== LPC 17:0_0:0 ==

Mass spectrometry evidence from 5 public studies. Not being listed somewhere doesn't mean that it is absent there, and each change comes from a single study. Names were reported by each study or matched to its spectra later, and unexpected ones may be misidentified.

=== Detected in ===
  blood plasma (Homo sapiens) [2 studies]
  head (Drosophila melanogaster) [1 study]
  blood serum (Mus musculus) [1 study]
  blood plasma (Mus musculus) [1 study]